Title: Ubiquitin carboxyl-terminal hydrolase isozyme L4 (Uchl4) in Mus musculus

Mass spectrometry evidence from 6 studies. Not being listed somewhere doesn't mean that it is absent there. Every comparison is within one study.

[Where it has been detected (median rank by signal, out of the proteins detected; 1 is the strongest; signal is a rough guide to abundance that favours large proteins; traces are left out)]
* granulosa cells — rank 1100 of 3200 (1 study)
* Th17 cells — rank 1200 of 3100 (1 study)
* reticulocytes — rank 1100 of 1900 (1 study)
* colon (Mus musculus with Citrobacter rodentium) — rank 3100 of 4700 (1 study)

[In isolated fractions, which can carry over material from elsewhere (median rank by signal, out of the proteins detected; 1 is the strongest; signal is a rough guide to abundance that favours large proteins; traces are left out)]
* brain endothelial cells, extracellular vesicles — rank 1100 of 4900 (1 study)

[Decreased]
* testes of adult mice; Mov10l1 conditional knockout vs littermate control: 1.8× (n=5)